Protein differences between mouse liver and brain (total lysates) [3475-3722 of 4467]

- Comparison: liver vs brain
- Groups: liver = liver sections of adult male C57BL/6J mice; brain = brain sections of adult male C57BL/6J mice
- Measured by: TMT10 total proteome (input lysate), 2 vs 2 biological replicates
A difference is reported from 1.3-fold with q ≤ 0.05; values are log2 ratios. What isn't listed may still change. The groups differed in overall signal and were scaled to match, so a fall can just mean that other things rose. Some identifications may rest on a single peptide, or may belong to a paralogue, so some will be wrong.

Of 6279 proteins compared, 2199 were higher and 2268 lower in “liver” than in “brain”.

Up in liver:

| Symbol | Protein id | Protein | Log2 ratio | Replicates agreeing |
| --- | --- | --- | --- | --- |
| Dhx29 | Q6PGC1 | ATP-dependent RNA helicase DHX29 | +0.7 | 2/2 |
| Fermt3 | Q3TEE6 | Fermitin family homolog 3 | +0.7 | 2/2 |
| Txnrd2 | A0A0M3HEQ0 | Thioredoxin reductase 2, mitochondrial | +0.7 | 2/2 |
| Lsg1 | Q3UM18 | Large subunit GTPase 1 homolog | +0.7 | 2/2 |
| Timm44 | O35857 | Mitochondrial import inner membrane translocase subunit TIM44 | +0.7 | 2/2 |
| Pabpc1 | P29341 | Polyadenylate-binding protein 1 | +0.7 | 2/2 |
| Gns | Q8BFR4 | N-acetylglucosamine-6-sulfatase | +0.7 | 2/2 |
| Snx5 | Q9D8U8 | Sorting nexin-5 | +0.7 | 2/2 |
| Paf1 | Q8K2T8 | RNA polymerase II-associated factor 1 homolog | +0.7 | 2/2 |
| Skic3 | F8VPK0 | Superkiller complex protein 3 | +0.7 | 2/2 |
| Ptgr2 | Q3TXN1 | Prostaglandin reductase 2 | +0.7 | 2/2 |
| Ngly1 | Q9JI78 | Peptide-N(4)-(N-acetyl-beta-glucosaminyl)asparagine amidase | +0.7 | 2/2 |
| Naa16 | Q9DBB4 | N-alpha-acetyltransferase 16, NatA auxiliary subunit | +0.7 | 2/2 |
| Larp1 | Q6ZQ58 | La-related protein 1 | +0.7 | 2/2 |
| Myo10 | F8VQB6 | Unconventional myosin-X | +0.7 | 2/2 |
| Secisbp2l | A2AQE2 | SECIS binding protein 2-like | +0.7 | 2/2 |
| Ppp1r10 | Q80W00 | Serine/threonine-protein phosphatase 1 regulatory subunit 10 | +0.7 | 2/2 |
| Hdhd3 | Q9CYW4 | Haloacid dehalogenase-like hydrolase domain-containing protein 3 | +0.7 | 2/2 |
| Nelfe | G3UY39 | Negative elongation factor E | +0.7 | 2/2 |
| Iars1 | Q8BU30 | Isoleucine--tRNA ligase, cytoplasmic | +0.7 | 2/2 |
| Larp4b | Q6A0A2 | La-related protein 4B | +0.7 | 2/2 |
| Ahsa2 | A2AF81 | Activator of 90 kDa heat shock protein ATPase homolog 2 | +0.7 | 2/2 |
| Sf3b2 | Q3UJB0 | Splicing factor 3B subunit 2 | +0.7 | 2/2 |
| Spr | G3UXX3 | Sepiapterin reductase | +0.7 | 2/2 |
| Dock8 | Q8C147 | Dedicator of cytokinesis protein 8 | +0.7 | 2/2 |
| Pak1ip1 | Q9DCE5 | p21-activated protein kinase-interacting protein 1 | +0.7 | 2/2 |
| Cnn3 | A0A0G2JDV8 | Calponin | +0.7 | 2/2 |
| Cox20 | Q9D7J4 | Cytochrome c oxidase assembly protein COX20, mitochondrial | +0.7 | 2/2 |
| Nufip2 | Q5F2E7 | FMR1-interacting protein NUFIP2 | +0.7 | 2/2 |
| Krt7 | Q9DCV7 | Keratin, type II cytoskeletal 7 | +0.7 | 2/2 |
| Apip | Q9WVQ5 | Methylthioribulose-1-phosphate dehydratase | +0.7 | 2/2 |
| Pard6b | Q9JK83 | Partitioning defective 6 homolog beta | +0.7 | 2/2 |
| Amfr | Q9R049 | E3 ubiquitin-protein ligase AMFR | +0.7 | 2/2 |
| Epcam | Q99JW5 | Epithelial cell adhesion molecule | +0.7 | 2/2 |
| Ints4 | Q8CIM8 | Integrator complex subunit 4 | +0.7 | 2/2 |
| Fubp1 | A0A0G2JFY5 | Far upstream element-binding protein 1 | +0.7 | 2/2 |
| Slc39a7 | A0A068BIT0 | Solute carrier family 39 | +0.7 | 2/2 |
| Pnp2 | Q9D8C9 | Purine nucleoside phosphorylase | +0.7 | 2/2 |
| Gkap1 | Q9JMB0 | G kinase-anchoring protein 1 | +0.7 | 2/2 |
| Acp6 | Q8BP40 | Lysophosphatidic acid phosphatase type 6 | +0.7 | 2/2 |
| Heatr5a | Q5PRF0 | HEAT repeat-containing protein 5A | +0.7 | 2/2 |
| Mars | E9QB02 | Methionine--tRNA ligase, cytoplasmic | +0.7 | 2/2 |
| Fubp3 | A2AJ72 | Far upstream element (FUSE) binding protein 3 | +0.7 | 2/2 |
| Itgb3 | O54890 | Integrin beta-3 | +0.7 | 2/2 |
| Nat10 | Q8K224 | RNA cytidine acetyltransferase | +0.7 | 2/2 |
| Utrn | E9Q6R7 | Protein Utrn | +0.7 | 2/2 |
| Atox1 | O08997 | Copper transport protein ATOX1 | +0.7 | 2/2 |
| Mrpl22 | Q8BU88 | Large ribosomal subunit protein uL22m | +0.7 | 2/2 |
| Xiap | Q60989 | E3 ubiquitin-protein ligase XIAP | +0.7 | 2/2 |
| Golgb1 | E9PVZ8 | Protein Golgb1 | +0.7 | 2/2 |
| Nolc1 | E9Q5C9 | Nucleolar and coiled-body phosphoprotein 1 | +0.7 | 2/2 |
| Bpgm | P15327 | Bisphosphoglycerate mutase | +0.7 | 2/2 |
| Naa50 | Q6PGB6 | N-alpha-acetyltransferase 50 | +0.7 | 2/2 |
| Ufc1 | M0QWS4 | Ubiquitin-fold modifier conjugating enzyme 1, isoform CRA_c | +0.7 | 2/2 |
| Bzw2 | Q91VK1 | eIF5-mimic protein 1 | +0.7 | 2/2 |
| Lrp1 | A0A0R4J0I9 | Low density lipoprotein receptor-related protein 1 | +0.7 | 2/2 |
| Timm17b | Q545H3 | Mitochondrial import inner membrane translocase subunit Tim17-B | +0.7 | 2/2 |
| Eif3j1 | Q3UGC7 | Eukaryotic translation initiation factor 3 subunit J-A | +0.7 | 2/2 |
| Rbm12b2 | Q66JV4 | RNA-binding protein 12B-B | +0.7 | 2/2 |
| Ncl | P09405 | Nucleolin | +0.7 | 2/2 |
| Pmpcb | Q9CXT8 | Mitochondrial-processing peptidase subunit beta | +0.7 | 2/2 |
| Acy3 | Q91XE4 | N-acyl-aromatic-L-amino acid amidohydrolase (carboxylate-forming) | +0.7 | 2/2 |
| Mrpl39 | Q9JKF7 | Large ribosomal subunit protein mL39 | +0.7 | 2/2 |
| Srsf6 | Q3TWW8 | Serine/arginine-rich splicing factor 6 | +0.7 | 2/2 |
| Cdc123 | Q8CII2 | Translation initiation factor eIF2 assembly protein | +0.7 | 2/2 |
| Phykpl | Q8R1K4 | 5-phosphohydroxy-L-lysine phospho-lyase | +0.7 | 2/2 |
| Thrap3 | Q569Z6 | Thyroid hormone receptor-associated protein 3 | +0.7 | 2/2 |
| Mvd | Q3UYC1 | Diphosphomevalonate decarboxylase | +0.7 | 2/2 |
| Dnttip2 | Q8R2M2 | Deoxynucleotidyltransferase terminal-interacting protein 2 | +0.7 | 2/2 |
| Cd2ap | Q9JLQ0 | CD2-associated protein | +0.7 | 2/2 |
| Lbr | Q3U9G9 | Delta(14)-sterol reductase LBR | +0.7 | 2/2 |
| Emc2 | Q6A0D1 | ER membrane protein complex subunit 2 | +0.7 | 2/2 |
| Elac2 | B1ATP7 | Zinc phosphodiesterase ELAC protein 2 | +0.7 | 2/2 |
| Pycr3 | Q9DCC4 | Pyrroline-5-carboxylate reductase 3 | +0.7 | 2/2 |
| Top1 | Q04750 | DNA topoisomerase 1 | +0.7 | 2/2 |
| Cryl1 | A7VMV2 | Crystallin, lamda 1, isoform CRA_a | +0.7 | 2/2 |
| Sec23ip | G3X928 | SEC23-interacting protein | +0.7 | 2/2 |
| Thoc2 | B1AZI6 | THO complex subunit 2 | +0.7 | 2/2 |
| Fam3c | E9Q6F0 | Protein FAM3C | +0.7 | 2/2 |
| Plvap | G3X924 | Plasmalemma vesicle associated protein | +0.7 | 2/2 |
| Xpc | P51612 | DNA repair protein complementing XP-C cells homolog | +0.7 | 2/2 |
| Acadl | A0A0R4J083 | Long-chain-specific acyl-CoA dehydrogenase, mitochondrial | +0.7 | 2/2 |
| Dis3l | Q8C0S1 | DIS3-like exonuclease 1 | +0.7 | 2/2 |
| Lsm2 | O35900 | U6 snRNA-associated Sm-like protein LSm2 | +0.7 | 2/2 |
| Pmpca | A2AIW9 | Mitochondrial-processing peptidase subunit alpha | +0.7 | 2/2 |
| Fam20b | Q8VCS3 | Glycosaminoglycan xylosylkinase | +0.7 | 2/2 |
| Myo7b | Q99MZ6 | Unconventional myosin-VIIb | +0.7 | 2/2 |
| Cog2 | Q921L5 | Conserved oligomeric Golgi complex subunit 2 | +0.7 | 2/2 |
| Pxdn | Q3UQ28 | Peroxidasin homolog | +0.7 | 2/2 |
| Rrp12 | Q3UJA1 | RRP12-like protein | +0.7 | 2/2 |
| Evi5 | E9PWR7 | Ecotropic viral integration site 5 protein | +0.7 | 2/2 |
| Acsl4 | Q9QUJ7 | Long-chain-fatty-acid--CoA ligase 4 | +0.7 | 2/2 |
| Txnrd1 | Q9JMH6 | Thioredoxin reductase 1, cytoplasmic | +0.7 | 2/2 |
| Mrps27 | Q8BK72 | Small ribosomal subunit protein mS27 | +0.7 | 2/2 |
| Nlrx1 | Q3TL44 | NLR family member X1 | +0.7 | 2/2 |
| Afg1l | Q3V384 | AFG1-like ATPase | +0.7 | 2/2 |
| Papd5 | E9QJT6 | Non-canonical poly(A) RNA polymerase PAPD5 | +0.7 | 2/2 |
| Gbp3 | Q61107 | Guanylate-binding protein 3 | +0.7 | 2/2 |
| Psmd2 | Q3TKV1 | 26S proteasome non-ATPase regulatory subunit 2 | +0.7 | 2/2 |
| Lmna | P48678 | Prelamin-A/C | +0.7 | 2/2 |
| Clybl | Q8R4N0 | Citramalyl-CoA lyase, mitochondrial | +0.7 | 2/2 |
| Col5a1 | B1AWB9 | Collagen alpha-1(V) chain | +0.7 | 2/2 |
| Nans | Q99J77 | N-acetylneuraminate-9-phosphate synthase | +0.7 | 2/2 |
| Raph1 | F2Z3U3 | Protein Raph1 | +0.7 | 2/2 |
| Gtpbp6 | A0A0R4J0Z0 | Putative GTP-binding protein 6 | +0.7 | 2/2 |
| Trmu | Q9DAT5 | Mitochondrial tRNA-specific 2-thiouridylase 1 | +0.7 | 2/2 |
| Rela | Q04207 | Transcription factor p65 | +0.7 | 2/2 |
| Mpdu1 | Q8R0J2 | Mannose-P-dolichol utilization defect 1 | +0.7 | 2/2 |
| Psmd8 | Q9CPS5 | 26S proteasome non-ATPase regulatory subunit 8 | +0.7 | 2/2 |
| Ciao3 | Q7TMW6 | Cytosolic iron-sulfur assembly component 3 | +0.7 | 2/2 |
| Cog3 | E9QL65 | Conserved oligomeric Golgi complex subunit 3 | +0.7 | 2/2 |
| Lmod1 | F8VPR1 | Leiomodin-1 | +0.7 | 2/2 |
| Bnip1 | B8JJI4 | Vesicle transport protein SEC20 | +0.7 | 2/2 |
| Ube4a | E9Q735 | Ubiquitin conjugation factor E4 A | +0.7 | 2/2 |
| Nup54 | Q8BTS4 | Nuclear pore complex protein Nup54 | +0.7 | 2/2 |
| Parvb | Q3UGT9 | Beta-parvin | +0.7 | 2/2 |
| Arhgdib | Q61599 | Rho GDP-dissociation inhibitor 2 | +0.7 | 2/2 |
| Hbs1l | Q69ZS7 | HBS1-like protein | +0.7 | 2/2 |
| Cdk11b | P24788 | Cyclin-dependent kinase 11B | +0.7 | 2/2 |
| Ilk | O55222 | Scaffold protein ILK | +0.7 | 2/2 |
| Sel1l | J3QJX3 | Protein sel-1 homolog 1 | +0.7 | 2/2 |
| Retreg3 | Q9CQV4 | Reticulophagy regulator 3 | +0.7 | 2/2 |
| Tm7sf3 | A0A0R4J0K4 | Transmembrane 7 superfamily member 3 | +0.7 | 2/2 |
| Eef1d | A0A0R4J1E2 | Elongation factor 1-delta | +0.7 | 2/2 |

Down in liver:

| Symbol | Accession | Description | Log2 ratio | Replicates agreeing |
| --- | --- | --- | --- | --- |
| Bcar1 | Q61140 | Breast cancer anti-estrogen resistance protein 1 | -0.9 | 2/2 |
| Nid1 | P10493 | Nidogen-1 | -0.9 | 2/2 |
| Slc25a14 | A0A0A0MQJ8 | Brain mitochondrial carrier protein 1 | -0.9 | 2/2 |
| Eef1akmt2 | Q9D853 | EEF1A lysine methyltransferase 2 | -0.9 | 2/2 |
| Mpi | Q3V100 | Mannose-6-phosphate isomerase | -0.9 | 2/2 |
| Uba5 | Q8VE47 | Ubiquitin-like modifier-activating enzyme 5 | -0.9 | 2/2 |
| Hsp90aa1 | P07901 | Heat shock protein HSP 90-alpha | -0.9 | 2/2 |
| Gmpr2 | Q99L27 | GMP reductase 2 | -0.9 | 2/2 |
| Bnip3l | Q91Z78 | BCL2/adenovirus E1B 19 kDa protein-interacting protein 3-like | -0.9 | 2/2 |
| Irs2 | P81122 | Insulin receptor substrate 2 | -0.9 | 2/2 |
| Agrn | M0QWP1 | Agrin | -0.9 | 2/2 |
| Pdha1 | P35486 | Pyruvate dehydrogenase E1 component subunit alpha, somatic form, mitochondrial | -0.9 | 2/2 |
| Arhgap35 | B2RTN5 | Glucocorticoid receptor DNA binding factor 1 | -0.9 | 2/2 |
| Arhgef17 | Q80U35 | Rho guanine nucleotide exchange factor 17 | -0.9 | 2/2 |
| Carm1 | D3YUP1 | Histone-arginine methyltransferase CARM1 | -0.9 | 2/2 |
| Pgp | Q8CHP8 | Glycerol-3-phosphate phosphatase | -0.9 | 2/2 |
| Lmnb2 | P21619 | Lamin-B2 | -0.9 | 2/2 |
| Ndufc2 | Q9CQ54 | NADH dehydrogenase [ubiquinone] 1 subunit C2 | -0.9 | 2/2 |
| Clcn4 | Q61418 | H(+)/Cl(-) exchange transporter 4 | -0.9 | 2/2 |
| Akr1b1 | P45376 | Aldo-keto reductase family 1 member B1 | -0.9 | 2/2 |
| Smarce1 | O54941 | SWI/SNF-related matrix-associated actin-dependent regulator of chromatin subfamily E member 1 | -0.9 | 2/2 |
| Ndufa13 | Q9ERS2 | NADH dehydrogenase [ubiquinone] 1 alpha subcomplex subunit 13 | -0.9 | 2/2 |
| Slc11a2 | P49282 | Natural resistance-associated macrophage protein 2 | -0.9 | 2/2 |
| Ppp1cb | P62141 | Serine/threonine-protein phosphatase PP1-beta catalytic subunit | -0.9 | 2/2 |
| Map2k6 | P70236 | Dual specificity mitogen-activated protein kinase kinase 6 | -0.9 | 2/2 |
| Opa1 | P58281 | Dynamin-like GTPase OPA1, mitochondrial | -0.9 | 2/2 |
| Tanc1 | E9QAF9 | Protein TANC1 | -0.8 | 2/2 |
| Itih5 | Q8BJD1 | Inter-alpha-trypsin inhibitor heavy chain H5 | -0.8 | 2/2 |
| Tbcd | Q8BYA0 | Tubulin-specific chaperone D | -0.8 | 2/2 |
| Ckap4 | Q8BMK4 | Cytoskeleton-associated protein 4 | -0.8 | 2/2 |
| Ralgds | A2AK33 | Ral guanine nucleotide dissociation stimulator | -0.8 | 2/2 |
| Tbck | Q8BM85 | TBC domain-containing protein kinase-like protein | -0.8 | 2/2 |
| Agtpbp1 | Q641K1 | Cytosolic carboxypeptidase 1 | -0.8 | 2/2 |
| Tubg1 | P83887 | Tubulin gamma-1 chain | -0.8 | 2/2 |
| Stambp | Q9CQ26 | STAM-binding protein | -0.8 | 2/2 |
| Cdk16 | Q04735 | Cyclin-dependent kinase 16 | -0.8 | 2/2 |
| Anapc1 | P53995 | Anaphase-promoting complex subunit 1 | -0.8 | 2/2 |
| Adarb1 | Q91ZS8 | Double-stranded RNA-specific editase 1 | -0.8 | 2/2 |
| Evc | D3YUJ0 | Ellis-van Creveld syndrome protein homolog | -0.8 | 2/2 |
| Ubr1 | O70481 | E3 ubiquitin-protein ligase UBR1 | -0.8 | 2/2 |
| Kcnj16 | Q9Z307 | Inward rectifier potassium channel 16 | -0.8 | 2/2 |
| Mapre1 | Q3U4H0 | Microtubule-associated protein RP/EB family member 1 | -0.8 | 2/2 |
| Tiprl | Q8BH58 | TIP41-like protein | -0.8 | 2/2 |
| Cul5 | E9PV12 | Cullin-5 | -0.8 | 2/2 |
| Ndfip1 | Q8R0W6 | NEDD4 family-interacting protein 1 | -0.8 | 2/2 |
| Pik3r4 | Q8VD65 | Phosphoinositide 3-kinase regulatory subunit 4 | -0.8 | 2/2 |
| Gcc2 | Q8CHG3 | GRIP and coiled-coil domain-containing protein 2 | -0.8 | 2/2 |
| Fut8 | Q9WTS2 | Alpha-(1,6)-fucosyltransferase | -0.8 | 2/2 |
| Cyb561 | Q60720 | Transmembrane ascorbate-dependent reductase CYB561 | -0.8 | 2/2 |
| H2-L | P01897 | H-2 class I histocompatibility antigen, L-D alpha chain | -0.8 | 2/2 |
| Kiaa1671 | Q8BRV5 | Uncharacterized protein KIAA1671 | -0.8 | 2/2 |
| Heatr5b | Q8C547 | HEAT repeat-containing protein 5B | -0.8 | 2/2 |
| Gprasp2 | Q8BUY8 | G-protein coupled receptor-associated sorting protein 2 | -0.8 | 2/2 |
| Tmem151a | Q6GQT5 | Transmembrane protein 151A | -0.8 | 2/2 |
| Ndufb9 | Q9CQJ8 | NADH dehydrogenase [ubiquinone] 1 beta subcomplex subunit 9 | -0.8 | 2/2 |
| Golga7 | Q91W53 | Golgin subfamily A member 7 | -0.8 | 2/2 |
| Slc25a22 | Q9D6M3 | Mitochondrial glutamate carrier 1 | -0.8 | 2/2 |
| Ube2z | Q3UE37 | Ubiquitin-conjugating enzyme E2 Z | -0.8 | 2/2 |
| Dnajb14 | Q149L6 | DnaJ homolog subfamily B member 14 | -0.8 | 2/2 |
| Fbll1 | Q80WS3 | RNA 2'-O-methyltransferase FBLL1 | -0.8 | 2/2 |
| Cers6 | H3BL08 | Ceramide synthase 6 | -0.8 | 2/2 |
| Slc9a7 | Q8BLV3 | Sodium/hydrogen exchanger 7 | -0.8 | 2/2 |
| F8a1 | Q00558 | 40-kDa huntingtin-associated protein | -0.8 | 2/2 |
| Aftph | H3BJH7 | Aftiphilin | -0.8 | 2/2 |
| Tbcc | A0A0R4J0M1 | Tubulin-specific chaperone C | -0.8 | 2/2 |
| Tmem132b | F7BAB2 | Protein Tmem132b | -0.8 | 2/2 |
| Arpc2 | Q9CVB6 | Actin-related protein 2/3 complex subunit 2 | -0.8 | 2/2 |
| Prkar1a | Q9DBC7 | cAMP-dependent protein kinase type I-alpha regulatory subunit | -0.8 | 2/2 |
| Dusp3 | B1AQF4 | Dual-specificity protein phosphatase 3 | -0.8 | 2/2 |
| Cttn | Q60598 | Src substrate cortactin | -0.8 | 2/2 |
| Ptpn9 | O35239 | Tyrosine-protein phosphatase non-receptor type 9 | -0.8 | 2/2 |
| Clcn2 | A9C437 | Chloride channel protein | -0.8 | 2/2 |
| Nf2 | F8WJ43 | Merlin | -0.8 | 2/2 |
| Anapc5 | A0A0G2JDE8 | Anaphase-promoting complex subunit 5 | -0.8 | 2/2 |
| Anapc4 | Q3TM92 | Anaphase promoting complex subunit 4, isoform CRA_b | -0.8 | 2/2 |
| Uhrf1bp1 | B2KF50 | Protein Uhrf1bp1 | -0.8 | 2/2 |
| Dcun1d3 | D3YWG7 | DCN1-like protein | -0.8 | 2/2 |
| Ap1b1 | O35643 | AP-1 complex subunit beta-1 | -0.8 | 2/2 |
| Stk38l | Q7TSE6 | Serine/threonine-protein kinase 38-like | -0.8 | 2/2 |
| Pld1 | D6RH77 | Phospholipase D1 | -0.8 | 2/2 |
| Dtd1 | Q9DD18 | D-aminoacyl-tRNA deacylase 1 | -0.8 | 2/2 |
| Uqcc1 | A6PWX7 | Ubiquinol-cytochrome-c reductase complex assembly factor 1 | -0.8 | 2/2 |
| Tbpl1 | P62340 | TATA box-binding protein-like 1 | -0.8 | 2/2 |
| Exoc1 | Q5PPR2 | Exocyst complex component 1 | -0.8 | 2/2 |
| Tars3 | Q8BLY2 | Threonine--tRNA ligase 2, cytoplasmic | -0.8 | 2/2 |
| Slc19a1 | P41438 | Reduced folate transporter | -0.8 | 2/2 |
| Tra2a | A0A0N4SVC2 | Transformer-2 protein homolog alpha | -0.8 | 2/2 |
| Glg1 | F8WHM5 | Golgi apparatus protein 1 | -0.8 | 2/2 |
| Pja2 | Q80U04 | E3 ubiquitin-protein ligase Praja-2 | -0.8 | 2/2 |
| Enpp5 | Q9EQG7 | Ectonucleotide pyrophosphatase/phosphodiesterase family member 5 | -0.8 | 2/2 |
| Ndufs1 | A0A087WSU3 | NADH-ubiquinone oxidoreductase 75 kDa subunit, mitochondrial | -0.8 | 2/2 |
| Plxdc2 | B1AY85 | Plexin domain-containing protein 2 | -0.8 | 2/2 |
| Dync2h1 | Q45VK7 | Cytoplasmic dynein 2 heavy chain 1 | -0.8 | 2/2 |
| Gnpda1 | O88958 | Glucosamine-6-phosphate deaminase 1 | -0.8 | 2/2 |
| Rras2 | P62071 | Ras-related protein R-Ras2 | -0.8 | 2/2 |
| Shroom2 | A2ALU4 | Protein Shroom2 | -0.8 | 2/2 |
| Ndufb10 | Q9DCS9 | NADH dehydrogenase [ubiquinone] 1 beta subcomplex subunit 10 | -0.8 | 2/2 |
| Lztfl1 | F6VG18 | Leucine zipper transcription factor-like protein 1 | -0.8 | 2/2 |
| Miga1 | Q4QQM5 | Mitoguardin 1 | -0.8 | 2/2 |
| Sipa1l3 | G3X9J0 | Signal-induced proliferation-associated 1-like protein 3 | -0.8 | 2/2 |
| Wdr20 | Q3UWE6 | MCG14935, isoform CRA_a | -0.8 | 2/2 |
| Prkar2a | Q8K1M3 | Protein kinase, cAMP dependent regulatory, type II alpha | -0.8 | 2/2 |
| Chm | A2AD03 | Rab proteins geranylgeranyltransferase component A 1 | -0.8 | 2/2 |
| Esam | Q3U102 | Endothelial cell-selective adhesion molecule | -0.8 | 2/2 |
| Cbx5 | Q61686 | Chromobox protein homolog 5 | -0.8 | 2/2 |
| Abhd16a | Q9Z1Q2 | Phosphatidylserine lipase ABHD16A | -0.8 | 2/2 |
| Tmem63b | D3Z2D8 | CSC1-like protein 2 | -0.8 | 2/2 |
| Ilf2 | Q9CXY6 | Interleukin enhancer-binding factor 2 | -0.8 | 2/2 |
| Dvl1 | P51141 | Segment polarity protein dishevelled homolog DVL-1 | -0.8 | 2/2 |
| Pebp1 | P70296 | Phosphatidylethanolamine-binding protein 1 | -0.8 | 2/2 |
| Atxn10 | P28658 | Ataxin-10 | -0.8 | 2/2 |
| Akt1s1 | E9QKI4 | Proline-rich AKT1 substrate 1 | -0.8 | 2/2 |
| Adrb1 | P34971 | Beta-1 adrenergic receptor | -0.8 | 2/2 |
| Nae1 | E0CZE0 | NEDD8-activating enzyme E1 regulatory subunit | -0.8 | 2/2 |
| Got1 | P05201 | Aspartate aminotransferase, cytoplasmic | -0.8 | 2/2 |
| Gps1 | A0A140LJB7 | COP9 signalosome complex subunit 1 | -0.8 | 2/2 |
| Usp31 | E9Q6Y8 | Protein Usp31 | -0.8 | 2/2 |
| Uba3 | Q8C878 | NEDD8-activating enzyme E1 catalytic subunit | -0.8 | 2/2 |
| Nmral1 | D3YU12 | NmrA-like family domain-containing protein 1 | -0.8 | 2/2 |
| Snx30 | Q8CE50 | Sorting nexin-30 | -0.8 | 2/2 |
| Ctps2 | P70303 | CTP synthase 2 | -0.8 | 2/2 |
| Naa10 | B1AUY7 | N-alpha-acetyltransferase 10 | -0.8 | 2/2 |
| Unc5a | Q8K1S4 | Netrin receptor UNC5A | -0.8 | 2/2 |
| Tmx2 | D3Z2J6 | Thioredoxin-related transmembrane protein 2 | -0.8 | 2/2 |